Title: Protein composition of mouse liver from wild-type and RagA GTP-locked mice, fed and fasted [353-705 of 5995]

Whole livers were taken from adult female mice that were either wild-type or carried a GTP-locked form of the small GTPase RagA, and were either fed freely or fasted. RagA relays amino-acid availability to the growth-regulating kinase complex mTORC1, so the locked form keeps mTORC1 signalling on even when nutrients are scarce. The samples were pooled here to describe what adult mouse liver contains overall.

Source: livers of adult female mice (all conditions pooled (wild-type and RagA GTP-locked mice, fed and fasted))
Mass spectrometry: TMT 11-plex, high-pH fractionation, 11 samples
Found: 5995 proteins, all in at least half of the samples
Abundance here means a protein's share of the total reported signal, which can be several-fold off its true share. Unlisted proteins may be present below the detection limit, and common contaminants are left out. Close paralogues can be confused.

rank	gene name	accession	protein	abundance (%)
353	Dlst	Q9D2G2	Dihydrolipoyllysine-residue succinyltransferase component of 2-oxoglutarate dehydrogenase complex, mitochondrial	0.058
354	Serbp1	Q9CY58	SERPINE1 mRNA-binding protein 1	0.058
355	Mccc2	Q3ULD5	Methylcrotonoyl-CoA carboxylase beta chain, mitochondrial	0.058
356	C4b	P01029	Complement C4-B	0.058
357	Rps2	P25444	Small ribosomal subunit protein uS5	0.057
358	Kyat3	Q71RI9	Kynurenine--oxoglutarate transaminase 3	0.057
359	Ppa2	Q91VM9	Inorganic pyrophosphatase 2, mitochondrial	0.057
360	Rnf213	E9Q555	E3 ubiquitin-protein ligase RNF213	0.057
361	Arcn1	Q5XJY5	Coatomer subunit delta	0.057
362	Gstt3	Q99L20	Glutathione S-transferase theta-3	0.057
363	Ranbp2	Q9ERU9	E3 SUMO-protein ligase RanBP2	0.057
364	Ugt2a3	Q8BWQ1	UDP-glucuronosyltransferase 2A3	0.057
365	Ppia	P17742	Peptidyl-prolyl cis-trans isomerase A	0.057
366	Pdhb	Q9D051	Pyruvate dehydrogenase E1 component subunit beta, mitochondrial	0.057
367	Rplp0	P14869	Large ribosomal subunit protein uL10	0.056
368	Fkbp4	P30416	Peptidyl-prolyl cis-trans isomerase FKBP4	0.056
369	Fga	E9PV24	Fibrinogen alpha chain	0.056
370	Vim	P20152	Vimentin	0.056
371	Gm4952	Q5FW57	Glycine N-acyltransferase-like protein	0.056
372	Atp5po	Q9DB20	ATP synthase peripheral stalk subunit OSCP, mitochondrial	0.056
373	Psmd2	Q8VDM4	26S proteasome non-ATPase regulatory subunit 2	0.056
374	Mia2	Q91ZV0	Melanoma inhibitory activity protein 2	0.056
375	Scp2	P32020	Sterol carrier protein 2	0.056
376	Tcp1	P11983	T-complex protein 1 subunit alpha	0.056
377	Cycs	P62897	Cytochrome c, somatic	0.056
378	Iigp1	Q9QZ85	Interferon-inducible GTPase 1	0.056
379	Retsat	Q64FW2	All-trans-retinol 13,14-reductase	0.055
380	Inmt	P40936	Indolethylamine N-methyltransferase	0.055
381	Slc25a15	Q9WVD5	Mitochondrial ornithine transporter 1	0.055
382	Smc1a	Q9CU62	Structural maintenance of chromosomes protein 1A	0.055
383	Lonp2	Q9DBN5	Lon protease homolog 2, peroxisomal	0.055
384	Prep	Q9QUR6	Prolyl endopeptidase	0.055
385	Cyp4a14	O35728	Cytochrome P450 4A14	0.055
386	Paics	Q9DCL9	Bifunctional phosphoribosylaminoimidazole carboxylase/phosphoribosylaminoimidazole succinocarboxamide synthetase	0.055
387	Pnp	P23492	Purine nucleoside phosphorylase	0.054
388	Psmc4	P54775	26S proteasome regulatory subunit 6B	0.054
389	Dpp4	P28843	Dipeptidyl peptidase 4	0.054
390	Rpl4	Q9D8E6	Large ribosomal subunit protein uL4	0.054
391	Pebp1	P70296	Phosphatidylethanolamine-binding protein 1	0.054
392	Ide	Q9JHR7	Insulin-degrading enzyme	0.054
393	Sult2a1	P52843	Sulfotransferase 2A1	0.054
394	Stard10	Q9JMD3	START domain-containing protein 10	0.054
395	Cap1	P40124	Adenylyl cyclase-associated protein 1	0.054
396	Dbt	P53395	Lipoamide acyltransferase component of branched-chain alpha-keto acid dehydrogenase complex, mitochondrial	0.054
397	Eppk1	Q8R0W0	Epiplakin	0.054
398	Gpt	Q8QZR5	Alanine aminotransferase 1	0.053
399	Kpnb1	P70168	Importin subunit beta-1	0.053
400	Acss2	Q9QXG4	Acetyl-coenzyme A synthetase, cytoplasmic	0.053
401	Kynu	Q9CXF0	Kynureninase	0.053
402	Acox2	Q9QXD1	Peroxisomal acyl-coenzyme A oxidase 2	0.053
403	Apoa4	P06728	Apolipoprotein A-IV	0.053
404	Adh5	P28474	Alcohol dehydrogenase class-3	0.053
405	Agxt	O35423	Alanine--glyoxylate aminotransferase	0.053
406	Nomo1	Q6GQT9	BOS complex subunit NOMO1	0.053
407	Prdx2	Q61171	Peroxiredoxin-2	0.053
408	Anpep	P97449	Aminopeptidase N	0.053
409	Rpl17	Q9CPR4	Large ribosomal subunit protein uL22	0.053
410	Nipsnap1	O55125	Protein NipSnap homolog 1	0.053
411	Vars1	Q9Z1Q9	Valine--tRNA ligase	0.053
412	Copg1	Q9QZE5	Coatomer subunit gamma-1	0.052
413	Myo1b	P46735	Unconventional myosin-Ib	0.052
414	Cp	Q61147	Ceruloplasmin	0.052
415	Cct7	P80313	T-complex protein 1 subunit eta	0.052
416	Mrc1	Q61830	Macrophage mannose receptor 1	0.052
417	Ugt3a2	Q8JZZ0	UDP-glucuronosyltransferase 3A2	0.052
418	Abce1	P61222	ATP-binding cassette sub-family E member 1	0.052
419	Pcyt2	Q922E4	Ethanolamine-phosphate cytidylyltransferase	0.052
420	Bckdha	P50136	2-oxoisovalerate dehydrogenase subunit alpha, mitochondrial	0.052
421	Lcp1	Q61233	Plastin-2	0.052
422	Clybl	Q8R4N0	Citramalyl-CoA lyase, mitochondrial	0.052
423	Eif5b	Q05D44	Eukaryotic translation initiation factor 5B	0.052
424	Rpl7	P14148	Large ribosomal subunit protein uL30	0.052
425	Rps13	P62301	Small ribosomal subunit protein uS15	0.052
426	Tln2	Q71LX4	Talin-2	0.052
427	Ddt	O35215	D-dopachrome decarboxylase	0.052
428	Mtco2	P00405	Cytochrome c oxidase subunit 2	0.051
429	Acat2	Q8CAY6	Acetyl-CoA acetyltransferase, cytosolic	0.051
430	Rps4x	P62702	Small ribosomal subunit protein eS4	0.051
431	Cyp2f2	P33267	Cytochrome P450 2F2	0.051
432	Ttc38	A3KMP2	Tetratricopeptide repeat protein 38	0.051
433	Sec23a	Q01405	Protein transport protein Sec23A	0.051
434	Rps3a	P97351	Small ribosomal subunit protein eS1	0.051
435	Cyp2j5	O54749	Cytochrome P450 2J5	0.051
436	Bcap31	Q61335	B-cell receptor-associated protein 31	0.051
437	Fmo3	P97501	Flavin-containing monooxygenase 3	0.051
438	Hmgb1	P63158	High mobility group protein B1	0.051
439	Hsph1	Q61699	Heat shock protein 105 kDa	0.051
440	Col14a1	Q80X19	Collagen alpha-1(XIV) chain	0.05
441	Top2b	Q64511	DNA topoisomerase 2-beta	0.05
442	Kmo	Q91WN4	Kynurenine 3-monooxygenase	0.05
443	Cyp27a1	Q9DBG1	Sterol 26-hydroxylase, mitochondrial	0.05
444	Rab1b	Q9D1G1	Ras-related protein Rab-1B	0.05
445	Srp68	Q8BMA6	Signal recognition particle subunit SRP68	0.05
446	Pa2g4	P50580	Proliferation-associated protein 2G4	0.05
447	Slc25a3	Q8VEM8	Solute carrier family 25 member 3	0.05
448	Rab1a	P62821	Ras-related protein Rab-1A	0.05
449	Rps6	P62754	Small ribosomal subunit protein eS6	0.05
450	Alad	P10518	Delta-aminolevulinic acid dehydratase	0.05
451	Gckr	Q91X44	Glucokinase regulatory protein	0.05
452	Esd	Q9R0P3	S-formylglutathione hydrolase	0.05
453	Lmnb1	P14733	Lamin-B1	0.05
454	Slc25a11	Q9CR62	Mitochondrial 2-oxoglutarate/malate carrier protein	0.05
455	Baat	Q91X34	Bile acid-CoA:amino acid N-acyltransferase	0.049
456	Lman1	Q9D0F3	Protein ERGIC-53	0.049
457	Akr1c13	Q8VC28	Aldo-keto reductase family 1 member C13	0.049
458	Oplah	Q8K010	5-oxoprolinase	0.049
459	Lactb	Q9EP89	Serine beta-lactamase-like protein LACTB, mitochondrial	0.049
460	Fermt2	Q8CIB5	Fermitin family homolog 2	0.049
461	Rars1	Q9D0I9	Arginine--tRNA ligase, cytoplasmic	0.049
462	Galm	Q8K157	Galactose mutarotase	0.049
463	Scpep1	Q920A5	Retinoid-inducible serine carboxypeptidase	0.049
464	Ctsd	P18242	Cathepsin D	0.049
465	Psme1	P97371	Proteasome activator complex subunit 1	0.049
466	Eps15	P42567	Epidermal growth factor receptor substrate 15	0.048
467	Abcb4	P21440	Phosphatidylcholine translocator ABCB4	0.048
468	Gss	P51855	Glutathione synthetase	0.048
469	Acad9	Q8JZN5	Complex I assembly factor ACAD9, mitochondrial	0.048
470	Sod2	P09671	Superoxide dismutase [Mn], mitochondrial	0.048
471	Lmnb2	P21619	Lamin-B2	0.048
472	Hnrnpk	P61979	Heterogeneous nuclear ribonucleoprotein K	0.048
473	Hpx	Q91X72	Hemopexin	0.048
474	Acss3	Q14DH7	Acyl-CoA synthetase short-chain family member 3, mitochondrial	0.048
475	Nqo2	Q9JI75	Ribosyldihydronicotinamide dehydrogenase [quinone]	0.048
476	Ndufa10	Q99LC3	NADH dehydrogenase [ubiquinone] 1 alpha subcomplex subunit 10, mitochondrial	0.048
477	Ugt1a1	Q63886	UDP-glucuronosyltransferase 1A1	0.047
478	Rpl23	P62830	Large ribosomal subunit protein uL14	0.047
479	Sf3b3	Q921M3	Splicing factor 3B subunit 3	0.047
480	Cox5a	P12787	Cytochrome c oxidase subunit 5A, mitochondrial	0.047
481	Suox	Q8R086	Sulfite oxidase, mitochondrial	0.047
482	Tnks1bp1	P58871	182 kDa tankyrase-1-binding protein	0.047
483	Prodh	Q9WU79	Proline dehydrogenase 1, mitochondrial	0.047
484	Gphn	Q8BUV3	Gephyrin	0.047
485	Cisd1	Q91WS0	CDGSH iron-sulfur domain-containing protein 1	0.047
486	Mug1	P28665	Murinoglobulin-1	0.047
487	Cyp3a41a	Q9JMA7	Cytochrome P450 3A41	0.047
488	Dhx9	O70133	ATP-dependent RNA helicase A	0.047
489	Sec31a	Q3UPL0	Protein transport protein Sec31A	0.046
490	Atp6v1a	P50516	V-type proton ATPase catalytic subunit A	0.046
491	Phb1	P67778	Prohibitin 1	0.046
492	Faah	O08914	Fatty-acid amide hydrolase 1	0.046
493	Rack1	P68040	Small ribosomal subunit protein RACK1	0.046
494	Enpep	P16406	Glutamyl aminopeptidase	0.046
495	Dlat	Q8BMF4	Dihydrolipoyllysine-residue acetyltransferase component of pyruvate dehydrogenase complex, mitochondrial	0.046
496	Serpinb6	Q60854	Serpin B6	0.046
497	Ywhaz	P63101	14-3-3 protein zeta/delta	0.046
498	Uqcrc1	Q9CZ13	Cytochrome b-c1 complex subunit 1, mitochondrial	0.046
499	Ddost	O54734	Dolichyl-diphosphooligosaccharide--protein glycosyltransferase 48 kDa subunit	0.046
500	Fth1	P09528	Ferritin heavy chain	0.046
501	Gys2	Q8VCB3	Glycogen [starch] synthase, liver	0.046
502	Cct6a	P80317	T-complex protein 1 subunit zeta	0.046
503	Echdc3	Q9D7J9	Enoyl-CoA hydratase domain-containing protein 3, mitochondrial	0.046
504	Smc3	Q9CW03	Structural maintenance of chromosomes protein 3	0.046
505	Eif4b	Q8BGD9	Eukaryotic translation initiation factor 4B	0.045
506	Atad3a	Q925I1	ATPase family AAA domain-containing protein 3A	0.045
507	Kif5b	Q61768	Kinesin-1 heavy chain	0.045
508	Rpl10a	P53026	Large ribosomal subunit protein uL1	0.045
509	Cyp2c40	P56657	Cytochrome P450 2C40	0.045
510	Pi4ka	E9Q3L2	Phosphatidylinositol 4-kinase alpha	0.045
511	Cbs	Q91WT9	Cystathionine beta-synthase	0.045
512	Aadat	Q9WVM8	Kynurenine/alpha-aminoadipate aminotransferase, mitochondrial	0.045
513	Txndc5	Q91W90	Thioredoxin domain-containing protein 5	0.045
514	Dnajc3	Q91YW3	DnaJ homolog subfamily C member 3	0.045
515	Gsto1	O09131	Glutathione S-transferase omega-1	0.045
516	Ces1c	P23953	Carboxylesterase 1C	0.045
517	Psma1	Q9R1P4	Proteasome subunit alpha type-1	0.045
518	Srp54	P14576	Signal recognition particle subunit SRP54	0.045
519	Pipox	Q9D826	Peroxisomal sarcosine oxidase	0.045
520	Cyc1	Q9D0M3	Cytochrome c1, heme protein, mitochondrial	0.045
521	Gstm3	P19639	Glutathione S-transferase Mu 3	0.044
522	Sds	Q8VBT2	L-serine dehydratase/L-threonine deaminase	0.044
523	Snx2	Q9CWK8	Sorting nexin-2	0.044
524	Mtor	Q9JLN9	Serine/threonine-protein kinase mTOR	0.044
525	Eif3l	Q8QZY1	Eukaryotic translation initiation factor 3 subunit L	0.044
526	Sec63	Q8VHE0	Translocation protein SEC63 homolog	0.044
527	Map4	P27546	Microtubule-associated protein 4	0.044
528	Gcat	O88986	2-amino-3-ketobutyrate coenzyme A ligase, mitochondrial	0.044
529	Atp5pf	P97450	ATP synthase peripheral stalk subunit F6, mitochondrial	0.044
530	Aadac	Q99PG0	Arylacetamide deacetylase	0.044
531	Ppib	P24369	Peptidyl-prolyl cis-trans isomerase B	0.044
532	Psmd11	Q8BG32	26S proteasome non-ATPase regulatory subunit 11	0.044
533	Tdo2	P48776	Tryptophan 2,3-dioxygenase	0.044
534	Sfxn1	Q99JR1	Sideroflexin-1	0.044
535	Rmdn2	Q8BSE0	Regulator of microtubule dynamics protein 2	0.043
536	Dnaja2	Q9QYJ0	DnaJ homolog subfamily A member 2	0.043
537	Hagh	Q99KB8	Hydroxyacylglutathione hydrolase, mitochondrial	0.043
538	Itih4	A6X935	Inter alpha-trypsin inhibitor, heavy chain 4	0.043
539	Park7	Q99LX0	Parkinson disease protein 7 homolog	0.043
540	Upf1	Q9EPU0	Regulator of nonsense transcripts 1	0.043
541	Hnrnpf	Q9Z2X1	Heterogeneous nuclear ribonucleoprotein F	0.043
542	Cryz	P47199	Quinone oxidoreductase	0.043
543	Slc25a5	P51881	ADP/ATP translocase 2	0.043
544	Ces2e	Q8BK48	Pyrethroid hydrolase Ces2e	0.043
545	Rps10	P63325	Small ribosomal subunit protein eS10	0.043
546	Cyp17a1	P27786	Steroid 17-alpha-hydroxylase/17,20 lyase	0.043
547	Xpo1	Q6P5F9	Exportin-1	0.043
548	Sec24a	Q3U2P1	Protein transport protein Sec24A	0.042
549	Cse1l	Q9ERK4	Exportin-2	0.042
550	Afg3l2	Q8JZQ2	Mitochondrial inner membrane m-AAA protease component AFG3L2	0.042
551	Ddah1	Q9CWS0	N(G),N(G)-dimethylarginine dimethylaminohydrolase 1	0.042
552	Nono	Q99K48	Non-POU domain-containing octamer-binding protein	0.042
553	Pon1	P52430	Serum paraoxonase/arylesterase 1	0.042
554	Sgpl1	Q8R0X7	Sphingosine-1-phosphate lyase 1	0.042
555	Cdc42bpb	Q7TT50	Serine/threonine-protein kinase MRCK beta	0.042
556	Pdcd6ip	Q9WU78	Programmed cell death 6-interacting protein	0.042
557	Msn	P26041	Moesin	0.042
558	Csad	Q9DBE0	Cysteine sulfinic acid decarboxylase	0.042
559	Actr3	Q99JY9	Actin-related protein 3	0.042
560	Hsd17b10	O08756	3-hydroxyacyl-CoA dehydrogenase type-2	0.042
561	Coq8a	Q60936	Atypical kinase COQ8A, mitochondrial	0.041
562	Nherf1	P70441	Na(+)/H(+) exchange regulatory cofactor NHE-RF1	0.041
563	Slco1b2	Q9JJL3	Solute carrier organic anion transporter family member 1B2	0.041
564	Npm1	Q61937	Nucleophosmin	0.041
565	Psmc5	P62196	26S proteasome regulatory subunit 8	0.041
566	Mettl26	Q9DCS2	Methyltransferase-like 26	0.041
567	Gsta4	P24472	Glutathione S-transferase A4	0.041
568	Uso1	Q9Z1Z0	General vesicular transport factor p115	0.041
569	Tjp2	Q9Z0U1	Tight junction protein 2	0.041
570	Blvrb	Q923D2	Flavin reductase (NADPH)	0.041
571	Samhd1	Q60710	Deoxynucleoside triphosphate triphosphohydrolase SAMHD1	0.041
572	Mlycd	Q99J39	Malonyl-CoA decarboxylase, mitochondrial	0.041
573	Larp1	Q6ZQ58	La-related protein 1	0.041
574	Hsdl2	Q2TPA8	Hydroxysteroid dehydrogenase-like protein 2	0.04
575	Chd4	Q6PDQ2	Chromodomain-helicase-DNA-binding protein 4	0.04
576	Taldo1	Q93092	Transaldolase	0.04
577	Huwe1	Q7TMY8	E3 ubiquitin-protein ligase HUWE1	0.04
578	Kars1	Q99MN1	Lysine--tRNA ligase	0.04
579	Spr	Q64105	Sepiapterin reductase	0.04
580	Eif4a1	P60843	Eukaryotic initiation factor 4A-I	0.04
581	Eif2s2	Q99L45	Eukaryotic translation initiation factor 2 subunit 2	0.04
582	Ap2a2	P17427	AP-2 complex subunit alpha-2	0.04
583	Itpr2	Q9Z329	Inositol 1,4,5-trisphosphate-gated calcium channel ITPR2	0.04
584	Aldh1a7	O35945	Aldehyde dehydrogenase, cytosolic 1	0.04
585	Pitrm1	Q8K411	Presequence protease, mitochondrial	0.04
586	Hykk	Q5U5V2	Hydroxylysine kinase	0.04
587	Stat1	P42225	Signal transducer and activator of transcription 1	0.04
588	Suclg1	Q9WUM5	Succinate--CoA ligase [ADP/GDP-forming] subunit alpha, mitochondrial	0.04
589	Echdc1	Q9D9V3	Ethylmalonyl-CoA decarboxylase	0.04
590	Dnm2	P39054	Dynamin-2	0.04
591	Rdh7	O88451	Retinol dehydrogenase 7	0.04
592	Ppid	Q9CR16	Peptidyl-prolyl cis-trans isomerase D	0.04
593	Ank1	Q02357	Ankyrin-1	0.04
594	Ca2	P00920	Carbonic anhydrase 2	0.04
595	Arpc2	Q9CVB6	Actin-related protein 2/3 complex subunit 2	0.04
596	Ssb	P32067	Lupus La protein homolog	0.039
597	Csde1	Q91W50	Cold shock domain-containing protein E1	0.039
598	P01864	P01864	Ig gamma-2A chain C region secreted form	0.039
599	Fggy	A2AJL3	FGGY carbohydrate kinase domain-containing protein	0.039
600	Clpx	Q9JHS4	ATP-dependent clpX-like chaperone, mitochondrial	0.039
601	Glod4	Q9CPV4	Glyoxalase domain-containing protein 4	0.039
602	Tomm70	Q9CZW5	Mitochondrial import receptor subunit TOM70	0.039
603	Abcc6	Q9R1S7	ATP-binding cassette sub-family C member 6	0.039
604	Crat	P47934	Carnitine O-acetyltransferase	0.039
605	Ndufs3	Q9DCT2	NADH dehydrogenase [ubiquinone] iron-sulfur protein 3, mitochondrial	0.039
606	Scfd1	Q8BRF7	Sec1 family domain-containing protein 1	0.039
607	Gk	Q64516	Glycerol kinase	0.039
608	Rps17	P63276	Small ribosomal subunit protein eS17	0.039
609	Stat3	P42227	Signal transducer and activator of transcription 3	0.039
610	Ctsb	P10605	Cathepsin B	0.039
611	Sfpq	Q8VIJ6	Splicing factor, proline- and glutamine-rich	0.039
612	Caprin1	Q60865	Caprin-1	0.039
613	Eftud2	O08810	116 kDa U5 small nuclear ribonucleoprotein component	0.039
614	Mybbp1a	Q7TPV4	Myb-binding protein 1A	0.039
615	Emc1	Q8C7X2	ER membrane protein complex subunit 1	0.039
616	Acbd5	Q5XG73	Acyl-CoA-binding domain-containing protein 5	0.039
617	Ddx1	Q91VR5	ATP-dependent RNA helicase DDX1	0.039
618	Acad8	Q9D7B6	Isobutyryl-CoA dehydrogenase, mitochondrial	0.039
619	Eef1g	Q9D8N0	Elongation factor 1-gamma	0.038
620	Ehd3	Q9QXY6	EH domain-containing protein 3	0.038
621	Cct4	P80315	T-complex protein 1 subunit delta	0.038
622	H1-0	P10922	Histone H1.0	0.038
623	Apeh	Q8R146	Acylamino-acid-releasing enzyme	0.038
624	Afdn	Q9QZQ1	Afadin	0.038
625	Hnrnpd	Q60668	Heterogeneous nuclear ribonucleoprotein D0	0.038
626	Sacm1l	Q9EP69	Phosphatidylinositol-3-phosphatase SAC1	0.038
627	Rps19	Q9CZX8	Small ribosomal subunit protein eS19	0.038
628	Hdgf	P51859	Hepatoma-derived growth factor	0.038
629	St13	Q99L47	Hsc70-interacting protein	0.038
630	Psma7	Q9Z2U0	Proteasome subunit alpha type-7	0.038
631	Gstm2	P15626	Glutathione S-transferase Mu 2	0.038
632	Itih1	Q61702	Inter-alpha-trypsin inhibitor heavy chain H1	0.038
633	Itih2	Q61703	Inter-alpha-trypsin inhibitor heavy chain H2	0.038
634	Fgg	Q8VCM7	Fibrinogen gamma chain	0.038
635	Cyp3a25	O09158	Cytochrome P450 3A25	0.038
636	Gsn	P13020	Gelsolin	0.038
637	Clip1	Q922J3	CAP-Gly domain-containing linker protein 1	0.037
638	Npepps	Q11011	Puromycin-sensitive aminopeptidase	0.037
639	Pter	Q60866	N-acetyltaurine hydrolase	0.037
640	Psmd13	Q9WVJ2	26S proteasome non-ATPase regulatory subunit 13	0.037
641	Mogs	Q80UM7	Mannosyl-oligosaccharide glucosidase	0.037
642	Ahsa1	Q8BK64	Activator of 90 kDa heat shock protein ATPase homolog 1	0.037
643	Rpl5	P47962	Large ribosomal subunit protein uL18	0.037
644	Ddx21	Q9JIK5	Nucleolar RNA helicase 2	0.037
645	Ap2b1	Q9DBG3	AP-2 complex subunit beta	0.037
646	Cyp8b1	O88962	7-alpha-hydroxycholest-4-en-3-one 12-alpha-hydroxylase	0.037
647	Dcxr	Q91X52	L-xylulose reductase	0.037
648	Yars1	Q91WQ3	Tyrosine--tRNA ligase, cytoplasmic	0.037
649	Nipsnap3b	Q9CQE1	Protein NipSnap homolog 3B	0.037
650	Dhrs4	Q99LB2	Dehydrogenase/reductase SDR family member 4	0.037
651	Hnrnpl	Q8R081	Heterogeneous nuclear ribonucleoprotein L	0.037
652	Tmed10	Q9D1D4	Transmembrane emp24 domain-containing protein 10	0.036
653	Atp2a2	O55143	Sarcoplasmic/endoplasmic reticulum calcium ATPase 2	0.036
654	Erp44	Q9D1Q6	Endoplasmic reticulum resident protein 44	0.036
655	Pbld2	Q9CXN7	Phenazine biosynthesis-like domain-containing protein 2	0.036
656	Rmdn3	Q3UJU9	Regulator of microtubule dynamics protein 3	0.036
657	Myo6	Q64331	Unconventional myosin-VI	0.036
658	Decr2	Q9WV68	Peroxisomal 2,4-dienoyl-CoA reductase [(3E)-enoyl-CoA-producing]	0.036
659	Matr3	Q8K310	Matrin-3	0.036
660	Igkc	P01837	Immunoglobulin kappa constant	0.036
661	Psmd6	Q99JI4	26S proteasome non-ATPase regulatory subunit 6	0.036
662	Wdr1	O88342	WD repeat-containing protein 1	0.036
663	Xylb	Q3TNA1	Xylulose kinase	0.036
664	Sdhb	Q9CQA3	Succinate dehydrogenase [ubiquinone] iron-sulfur subunit, mitochondrial	0.036
665	Dtx3l	Q3UIR3	E3 ubiquitin-protein ligase DTX3L	0.036
666	Txnrd1	Q9JMH6	Thioredoxin reductase 1, cytoplasmic	0.036
667	Nucb1	Q02819	Nucleobindin-1	0.036
668	Abcf1	Q6P542	ATP-binding cassette sub-family F member 1	0.036
669	As3mt	Q91WU5	Arsenite methyltransferase	0.036
670	Pcbp1	P60335	Poly(rC)-binding protein 1	0.036
671	FAM120A	Q6A0A9	Constitutive coactivator of PPAR-gamma-like protein 1	0.036
672	Sars1	P26638	Serine--tRNA ligase, cytoplasmic	0.036
673	Hnrnpab	Q99020	Heterogeneous nuclear ribonucleoprotein A/B	0.036
674	Nop56	Q9D6Z1	Nucleolar protein 56	0.036
675	Vwa8	Q8CC88	von Willebrand factor A domain-containing protein 8	0.036
676	Atl3	Q91YH5	Atlastin-3	0.036
677	Lima1	Q9ERG0	LIM domain and actin-binding protein 1	0.036
678	Enpp1	P06802	Ectonucleotide pyrophosphatase/phosphodiesterase family member 1	0.036
679	Apoe	P08226	Apolipoprotein E	0.036
680	Sephs2	P97364	Selenide, water dikinase 2	0.036
681	Myh10	Q61879	Myosin-10	0.035
682	Mtdh	Q80WJ7	Protein LYRIC	0.035
683	Dars1	Q922B2	Aspartate--tRNA ligase, cytoplasmic	0.035
684	Naprt	Q8CC86	Nicotinate phosphoribosyltransferase	0.035
685	Ddc	O88533	Aromatic-L-amino-acid decarboxylase	0.035
686	Akr7a2	Q8CG76	Aflatoxin B1 aldehyde reductase member 2	0.035
687	Rock1	P70335	Rho-associated protein kinase 1	0.035
688	Erc1	Q99MI1	ELKS/Rab6-interacting/CAST family member 1	0.035
689	Mtarc2	Q922Q1	Mitochondrial amidoxime reducing component 2	0.035
690	Cyp2c37	P56654	Cytochrome P450 2C37	0.035
691	Blmh	Q8R016	Bleomycin hydrolase	0.035
692	Pgrmc1	O55022	Membrane-associated progesterone receptor component 1	0.035
693	Dctn1	O08788	Dynactin subunit 1	0.035
694	Rai14	Q9EP71	Ankycorbin	0.035
695	Sf3a1	Q8K4Z5	Splicing factor 3A subunit 1	0.035
696	Abcb7	Q61102	Iron-sulfur clusters transporter ABCB7, mitochondrial	0.035
697	Cyp2c29	Q64458	Cytochrome P450 2C29	0.035
698	Iah1	Q9DB29	Isoamyl acetate-hydrolyzing esterase 1 homolog	0.035
699	Pbld1	Q9DCG6	Phenazine biosynthesis-like domain-containing protein 1	0.034
700	Gstm7	Q80W21	Glutathione S-transferase Mu 7	0.034
701	Eif3e	P60229	Eukaryotic translation initiation factor 3 subunit E	0.034
702	Actn1	Q7TPR4	Alpha-actinin-1	0.034
703	Psma5	Q9Z2U1	Proteasome subunit alpha type-5	0.034
704	Glo1	Q9CPU0	Lactoylglutathione lyase	0.034
705	Pctp	P53808	Phosphatidylcholine transfer protein	0.034